**U1-type domain-containing protein (wbp-4), Caenorhabditis elegans [Q9XUY1]**

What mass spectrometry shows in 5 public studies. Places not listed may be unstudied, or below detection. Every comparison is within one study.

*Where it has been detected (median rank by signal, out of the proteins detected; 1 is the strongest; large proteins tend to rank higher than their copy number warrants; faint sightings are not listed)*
  embryo; rank 1300 of 1900 (1 study)
  whole animal; rank 3500 of 5200 (2 studies, 3000 to 4100)

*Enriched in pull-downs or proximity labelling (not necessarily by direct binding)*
  streptavidin pull-downs of biotinylated proteins from whole Caenorhabditis elegans animals; DAF-16::TurboID pull-down vs control line pull-down, wild-type background: 27-fold (n=3)
  streptavidin pull-downs of biotinylated proteins from whole Caenorhabditis elegans animals; DAF-16::TurboID pull-down in daf-2(e1370) vs control line pull-down: 130-fold (n=3)
  TurboID proximity-labelling pull-downs from adult Caenorhabditis elegans; TurboID::PRG-1 pull-down vs TurboID::PIE-1 3'UTR control: 4.3-fold (n=3)